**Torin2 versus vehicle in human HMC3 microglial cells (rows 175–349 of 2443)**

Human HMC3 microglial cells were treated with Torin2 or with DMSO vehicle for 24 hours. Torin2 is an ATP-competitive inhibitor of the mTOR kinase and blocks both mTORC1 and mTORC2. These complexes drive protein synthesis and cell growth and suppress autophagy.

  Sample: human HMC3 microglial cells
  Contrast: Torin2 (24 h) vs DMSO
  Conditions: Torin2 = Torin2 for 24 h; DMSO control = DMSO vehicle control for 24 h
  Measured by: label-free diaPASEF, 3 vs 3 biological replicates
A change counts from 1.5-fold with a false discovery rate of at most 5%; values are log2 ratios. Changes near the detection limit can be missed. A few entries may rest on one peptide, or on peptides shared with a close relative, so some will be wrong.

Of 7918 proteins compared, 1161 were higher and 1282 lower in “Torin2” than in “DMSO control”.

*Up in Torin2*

| gene name | protein id | protein | log2 ratio | replicates agreeing |
| --- | --- | --- | --- | --- |
| SLC36A1 | Q7Z2H8 | Proton-coupled amino acid transporter 1 | +1.7 | 3/3 |
| MCFD2 | Q8NI22 | Multiple coagulation factor deficiency protein 2 | +1.7 | 3/3 |
| TMEM268 | Q5VZI3 | Transmembrane protein 268 | +1.6 | 3/3 |
| RAB13/RAB15/RAB8A/… | P51153 | Ras-related protein Rab-13 | +1.6 | 3/3 |
| HBP1 | O60381 | HMG box-containing protein 1 | +1.6 | 3/3 |
| FASTK | Q14296 | Fas-activated serine/threonine kinase | +1.6 | 3/3 |
| COX8A | P10176 | Cytochrome c oxidase subunit 8A, mitochondrial | +1.6 | 3/3 |
| FAM174A | Q8TBP5 | Membrane protein FAM174A | +1.6 | 3/3 |
| VMA21 | Q3ZAQ7 | Vacuolar ATPase assembly integral membrane protein VMA21 | +1.6 | 3/3 |
| LDAF1 | Q96B96 | Lipid droplet assembly factor 1 | +1.6 | 3/3 |
| DHRS2 | Q13268 | Dehydrogenase/reductase SDR family member 2, mitochondrial | +1.6 | 3/3 |
| GPRC5C | Q9NQ84 | G-protein coupled receptor family C group 5 member C | +1.6 | 3/3 |
| NRP1 | O14786 | Neuropilin-1 | +1.6 | 3/3 |
| CD82 | P27701 | CD82 antigen | +1.6 | 3/3 |
| TFE3 | P19532 | Transcription factor E3 | +1.6 | 3/3 |
| ACVR1 | Q04771 | Activin receptor type-1 | +1.6 | 3/3 |
| NUCKS1 | Q9H1E3 | Nuclear ubiquitous casein and cyclin-dependent kinase substrate 1 | +1.6 | 3/3 |
| JMY | Q8N9B5 | Junction-mediating and -regulatory protein | +1.6 | 3/3 |
| CEBPB | P17676 | CCAAT/enhancer-binding protein beta | +1.6 | 3/3 |
| AFF3 | P51826 | AF4/FMR2 family member 3 | +1.6 | 3/3 |
| PLIN2 | Q99541 | Perilipin-2 | +1.5 | 3/3 |
| PTCD2 | Q8WV60 | Pentatricopeptide repeat-containing protein 2, mitochondrial | +1.5 | 3/3 |
| ORMDL1 | Q9P0S3 | ORM1-like protein 1 | +1.5 | 3/3 |
| SLC38A2 | Q96QD8 | Sodium-coupled neutral amino acid symporter 2 | +1.5 | 3/3 |
| SIRT5 | Q9NXA8 | NAD-dependent protein deacylase sirtuin-5, mitochondrial | +1.5 | 3/3 |
| POLG2 | Q9UHN1 | DNA polymerase subunit gamma-2 | +1.5 | 3/3 |
| HMGCL | P35914 | Hydroxymethylglutaryl-CoA lyase, mitochondrial | +1.5 | 3/3 |
| HSCB | Q8IWL3 | Iron-sulfur cluster co-chaperone protein HscB | +1.5 | 3/3 |
| FITM2 | Q8N6M3 | Acyl-coenzyme A diphosphatase FITM2 | +1.5 | 3/3 |
| LEPROT | O15243 | Leptin receptor gene-related protein | +1.5 | 3/3 |
| RAB11B | Q15907 | Ras-related protein Rab-11B | +1.5 | 3/3 |
| CDS2 | O95674 | Phosphatidate cytidylyltransferase 2 | +1.5 | 3/3 |
| SPRYD4 | Q8WW59 | SPRY domain-containing protein 4 | +1.5 | 3/3 |
| PPT2 | Q9UMR5 | Lysosomal thioesterase PPT2 | +1.5 | 3/3 |
| INHBA | P08476 | Inhibin beta A chain | +1.5 | 3/3 |
| SLC4A2 | P04920 | Anion exchange protein 2 | +1.5 | 3/3 |
| CHRNA5 | P30532 | Neuronal acetylcholine receptor subunit alpha-5 | +1.5 | 3/3 |
| NAIF1 | Q69YI7 | Nuclear apoptosis-inducing factor 1 | +1.5 | 3/3 |
| PDP1 | Q9P0J1 | [Pyruvate dehydrogenase [acetyl-transferring]]-phosphatase 1, mitochondrial | +1.5 | 3/3 |
| SPEG | Q15772 | Striated muscle preferentially expressed protein kinase | +1.5 | 3/3 |
| IRF9 | Q00978 | Interferon regulatory factor 9 | +1.5 | 3/3 |
| MLYCD | O95822 | Malonyl-CoA decarboxylase, mitochondrial | +1.4 | 3/3 |
| PLSCR1 | O15162 | Phospholipid scramblase 1 | +1.4 | 3/3 |
| CLN3 | Q13286 | Battenin | +1.4 | 3/3 |
| DERL2 | Q9GZP9 | Derlin-2 | +1.4 | 3/3 |
| ABCD4 | O14678 | Lysosomal cobalamin transporter ABCD4 | +1.4 | 3/3 |
| TGIF1/TGIF2 | Q15583 | Homeobox protein TGIF1 | +1.4 | 3/3 |
| ADIPOR1 | Q96A54 | Adiponectin receptor protein 1 | +1.4 | 3/3 |
| NHEJ1 | Q9H9Q4 | Non-homologous end-joining factor 1 | +1.4 | 3/3 |
| WDR81 | Q562E7 | WD repeat-containing protein 81 | +1.4 | 3/3 |
| RUBCN | Q92622 | Run domain Beclin-1-interacting and cysteine-rich domain-containing protein | +1.4 | 3/3 |
| YBEY | P58557 | Endoribonuclease YbeY | +1.4 | 3/3 |
| ISG15 | P05161 | Ubiquitin-like protein ISG15 | +1.4 | 3/3 |
| MCEE | Q96PE7 | Methylmalonyl-CoA epimerase, mitochondrial | +1.4 | 3/3 |
| MAFG/MAFK | O15525 | Transcription factor MafG | +1.4 | 3/3 |
| CENPL | Q8N0S6 | Centromere protein L | +1.4 | 3/3 |
| TFEB | P19484 | Transcription factor EB | +1.4 | 3/3 |
| ECI1 | P42126 | Enoyl-CoA delta isomerase 1, mitochondrial | +1.4 | 3/3 |
| PIP4P1 | Q86T03 | Type 1 phosphatidylinositol 4,5-bisphosphate 4-phosphatase | +1.3 | 3/3 |
| ZNF865 | P0CJ78 | Zinc finger protein 865 | +1.3 | 3/3 |
| STC2 | O76061 | Stanniocalcin-2 | +1.3 | 3/3 |
| GRB7 | Q14451 | Growth factor receptor-bound protein 7 | +1.3 | 3/3 |
| BTN2A1/BTN2A2 | Q7KYR7 | Butyrophilin subfamily 2 member A1 | +1.3 | 3/3 |
| FYCO1 | Q9BQS8 | FYVE and coiled-coil domain-containing protein 1 | +1.3 | 3/3 |
| ZDHHC3 | Q9NYG2 | Palmitoyltransferase ZDHHC3 | +1.3 | 3/3 |
| CDKN1C | P49918 | Cyclin-dependent kinase inhibitor 1C | +1.3 | 3/3 |
| MITF/TFEB/TFE3 | O75030 | Microphthalmia-associated transcription factor | +1.3 | 3/3 |
| COX19 | Q49B96 | Cytochrome c oxidase assembly protein COX19 | +1.3 | 3/3 |
| NBPF19 | A0A087WUL8 | NBPF family member NBPF19 | +1.3 | 3/3 |
| ORC1 | Q13415 | Origin recognition complex subunit 1 | +1.3 | 3/3 |
| SLC29A1 | Q99808 | Equilibrative nucleoside transporter 1 | +1.3 | 3/3 |
| PMCHL2 | Q9BQD1 | Putative pro-MCH-like protein 2 | +1.3 | 2/2 |
| HDHD3 | Q9BSH5 | Haloacid dehalogenase-like hydrolase domain-containing protein 3 | +1.3 | 3/3 |
| SLC30A5 | Q8TAD4 | Proton-coupled zinc antiporter SLC30A5 | +1.3 | 3/3 |
| KHDRBS3/KHDRBS1 | O75525 | KH domain-containing, RNA-binding, signal transduction-associated protein 3 | +1.3 | 3/3 |
| CCPG1 | Q9ULG6 | Cell cycle progression protein 1 | +1.3 | 3/3 |
| SERINC1 | Q9NRX5 | Serine incorporator 1 | +1.3 | 3/3 |
| PLEK2 | Q9NYT0 | Pleckstrin-2 | +1.3 | 3/3 |
| ARFRP1 | Q13795 | ADP-ribosylation factor-related protein 1 | +1.3 | 3/3 |
| DMAC1 | Q96GE9 | Distal membrane-arm assembly complex protein 1 | +1.3 | 3/3 |
| ZBTB24 | O43167 | Zinc finger and BTB domain-containing protein 24 | +1.3 | 3/3 |
| GTPBP3 | Q969Y2 | 5-taurinomethyluridine-[tRNA] synthase subunit GTPB3, mitochondrial | +1.3 | 3/3 |
| COA5 | Q86WW8 | Cytochrome c oxidase assembly factor 5 | +1.3 | 3/3 |
| RASSF1 | Q9NS23 | Ras association domain-containing protein 1 | +1.3 | 3/3 |
| ARL4C | P56559 | ADP-ribosylation factor-like protein 4C | +1.3 | 3/3 |
| COX7A2 | P14406 | Cytochrome c oxidase subunit 7A2, mitochondrial | +1.3 | 3/3 |
| SYNGR1 | O43759 | Synaptogyrin-1 | +1.3 | 3/3 |

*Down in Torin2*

| gene | protein id | name | log2 ratio | replicates agreeing |
| --- | --- | --- | --- | --- |
| ATF7IP | Q6VMQ6 | Activating transcription factor 7-interacting protein 1 | -1.6 | 3/3 |
| RSRC2 | Q7L4I2 | Arginine/serine-rich coiled-coil protein 2 | -1.6 | 3/3 |
| TENM2 | Q9NT68 | Teneurin-2 | -1.6 | 3/3 |
| BNIP3 | Q12983 | BCL2/adenovirus E1B 19 kDa protein-interacting protein 3 | -1.6 | 3/3 |
| LARP6 | Q9BRS8 | La-related protein 6 | -1.6 | 2/2 |
| RBBP8 | Q99708 | DNA endonuclease RBBP8 | -1.6 | 3/3 |
| CLIC3 | O95833 | Chloride intracellular channel protein 3 | -1.6 | 3/3 |
| TDP2 | O95551 | Tyrosyl-DNA phosphodiesterase 2 | -1.6 | 3/3 |
| FGF1 | P05230 | Fibroblast growth factor 1 | -1.6 | 3/3 |
| MKLN1 | Q9UL63 | Muskelin | -1.6 | 3/3 |
| BCAR3 | O75815 | Breast cancer anti-estrogen resistance protein 3 | -1.6 | 3/3 |
| GTF2E2 | P29084 | Transcription initiation factor IIE subunit beta | -1.6 | 3/3 |
| TUBB2B | Q9BVA1 | Tubulin beta-2B chain | -1.5 | 3/3 |
| TUFT1 | Q9NNX1 | Tuftelin | -1.5 | 3/3 |
| TYMS | P04818 | Thymidylate synthase | -1.5 | 3/3 |
| ZFAND6 | Q6FIF0 | AN1-type zinc finger protein 6 | -1.5 | 3/3 |
| MYH7B/MYH1/MYH9/… | A7E2Y1 | Myosin-7B | -1.5 | 3/3 |
| TGFB1I1 | O43294 | Transforming growth factor beta-1-induced transcript 1 protein | -1.5 | 3/3 |
| C16orf87 | Q6PH81 | UPF0547 protein C16orf87 | -1.5 | 3/3 |
| SPARC | P09486 | SPARC | -1.5 | 3/3 |
| SBNO1 | A3KN83 | Protein strawberry notch homolog 1 | -1.5 | 3/3 |
| BTF3L4 | Q96K17 | Transcription factor BTF3 homolog 4 | -1.5 | 3/3 |
| L3HYPDH | Q96EM0 | Trans-3-hydroxy-L-proline dehydratase | -1.5 | 2/2 |
| BRIP1 | Q9BX63 | Fanconi anemia group J protein | -1.5 | 3/3 |
| H2AC11/H2AC7/H2AC18/… | P0C0S8 | Histone H2A type 1 | -1.5 | 3/3 |
| CREBBP | Q92793 | CREB-binding protein | -1.5 | 3/3 |
| ELL2 | O00472 | RNA polymerase II elongation factor ELL2 | -1.5 | 3/3 |
| TSEN34 | Q9BSV6 | tRNA-splicing endonuclease subunit Sen34 | -1.5 | 3/3 |
| NAAA | Q02083 | N-acylethanolamine-hydrolyzing acid amidase | -1.5 | 3/3 |
| REEP2 | Q9BRK0 | Receptor expression-enhancing protein 2 | -1.5 | 3/3 |
| FKBP3 | Q00688 | Peptidyl-prolyl cis-trans isomerase FKBP3 | -1.5 | 3/3 |
| HIF1A | Q16665 | Hypoxia-inducible factor 1-alpha | -1.5 | 3/3 |
| DDX12P/DDX11 | Q92771 | Putative ATP-dependent DNA helicase DDX12 | -1.5 | 2/2 |
| KIAA1143 | Q96AT1 | Uncharacterized protein KIAA1143 | -1.5 | 3/3 |
| ZZEF1 | O43149 | Zinc finger ZZ-type and EF-hand domain-containing protein 1 | -1.5 | 2/2 |
| CCNA2 | P20248 | Cyclin-A2 | -1.5 | 3/3 |
| HDLBP | Q00341 | Vigilin | -1.5 | 3/3 |
| CCDC85C | A6NKD9 | Coiled-coil domain-containing protein 85C | -1.5 | 3/3 |
| COPZ2 | Q9P299 | Coatomer subunit zeta-2 | -1.5 | 3/3 |
| SETD3 | Q86TU7 | Actin-histidine N-methyltransferase | -1.4 | 3/3 |
| LUC7L2 | Q9Y383 | Putative RNA-binding protein Luc7-like 2 | -1.4 | 3/3 |
| TPM1 | P09493 | Tropomyosin alpha-1 chain | -1.4 | 3/3 |
| RGS12 | O14924 | Regulator of G-protein signaling 12 | -1.4 | 3/3 |
| EHD2 | Q9NZN4 | EH domain-containing protein 2 | -1.4 | 3/3 |
| TTC3 | P53804 | E3 ubiquitin-protein ligase TTC3 | -1.4 | 2/2 |
| IFT172 | Q9UG01 | Intraflagellar transport protein 172 homolog | -1.4 | 2/2 |
| MORC4 | Q8TE76 | MORC family CW-type zinc finger protein 4 | -1.4 | 3/3 |
| NACA2 | Q9H009 | Nascent polypeptide-associated complex subunit alpha-2 | -1.4 | 3/3 |
| PAPOLA | P51003 | Poly(A) polymerase alpha | -1.4 | 3/3 |
| HEXIM1 | O94992 | Protein HEXIM1 | -1.4 | 3/3 |
| SPINT1 | O43278 | Kunitz-type protease inhibitor 1 | -1.4 | 3/3 |
| MCRIP1 | C9JLW8 | Mapk-regulated corepressor-interacting protein 1 | -1.4 | 3/3 |
| OPHN1 | O60890 | Oligophrenin-1 | -1.4 | 3/3 |
| LIMK2 | P53671 | LIM domain kinase 2 | -1.4 | 3/3 |
| PTPN3 | P26045 | Tyrosine-protein phosphatase non-receptor type 3 | -1.4 | 3/3 |
| FURIN | P09958 | Furin | -1.4 | 3/3 |
| OBI1 | Q5W0B1 | ORC ubiquitin ligase 1 | -1.4 | 3/3 |
| RPS7 | P62081 | Small ribosomal subunit protein eS7 | -1.4 | 3/3 |
| UBE2V1 | Q13404 | Ubiquitin-conjugating enzyme E2 variant 1 | -1.4 | 3/3 |
| SNUPN | O95149 | Snurportin-1 | -1.4 | 3/3 |
| RPUSD2 | Q8IZ73 | Pseudouridylate synthase RPUSD2 | -1.4 | 3/3 |
| GRB2 | P62993 | Growth factor receptor-bound protein 2 | -1.4 | 3/3 |
| PPP4R2 | Q9NY27 | Serine/threonine-protein phosphatase 4 regulatory subunit 2 | -1.4 | 3/3 |
| FAM168A | Q92567 | Protein FAM168A | -1.4 | 3/3 |
| TSEN54 | Q7Z6J9 | tRNA-splicing endonuclease subunit Sen54 | -1.4 | 3/3 |
| GEMIN8 | Q9NWZ8 | Gem-associated protein 8 | -1.3 | 3/3 |
| UBE2E3/UBE2E2 | Q969T4 | Ubiquitin-conjugating enzyme E2 E3 | -1.3 | 3/3 |
| JDP2 | Q8WYK2 | Jun dimerization protein 2 | -1.3 | 3/3 |
| JOSD1 | Q15040 | Josephin-1 | -1.3 | 3/3 |
| GON7 | Q9BXV9 | EKC/KEOPS complex subunit GON7 | -1.3 | 3/3 |
| C10orf67 | Q8IYJ2 | Uncharacterized protein C10orf67, mitochondrial | -1.3 | 2/2 |
| ANLN | Q9NQW6 | Anillin | -1.3 | 3/3 |
| FSTL3 | O95633 | Follistatin-related protein 3 | -1.3 | 3/3 |
| GINM1 | Q9NU53 | Glycoprotein integral membrane protein 1 | -1.3 | 3/3 |
| SH3BGRL | O75368 | Adapter SH3BGRL | -1.3 | 3/3 |
| CCNDBP1 | O95273 | Cyclin-D1-binding protein 1 | -1.3 | 3/3 |
| AMBRA1 | Q9C0C7 | Activating molecule in BECN1-regulated autophagy protein 1 | -1.3 | 3/3 |
| NACA | E9PAV3 | Nascent polypeptide-associated complex subunit alpha, muscle-specific form | -1.3 | 3/3 |
| UBR5 | O95071 | E3 ubiquitin-protein ligase UBR5 | -1.3 | 3/3 |
| ANKRD52 | Q8NB46 | Serine/threonine-protein phosphatase 6 regulatory ankyrin repeat subunit C | -1.3 | 3/3 |
| RPLP1 | P05386 | Large ribosomal subunit protein P1 | -1.3 | 3/3 |
| MAP1A | P78559 | Microtubule-associated protein 1A | -1.3 | 3/3 |
| UBE2J2 | Q8N2K1 | Ubiquitin-conjugating enzyme E2 J2 | -1.3 | 3/3 |
| TNS3 | Q68CZ2 | Tensin-3 | -1.3 | 3/3 |
| NARF | Q9UHQ1 | Nuclear prelamin A recognition factor | -1.3 | 3/3 |
| TSEN15 | Q8WW01 | tRNA-splicing endonuclease subunit Sen15 | -1.3 | 3/3 |
| COL6A1 | P12109 | Collagen alpha-1(VI) chain | -1.3 | 3/3 |
| HAT1 | O14929 | Histone acetyltransferase type B catalytic subunit | -1.3 | 3/3 |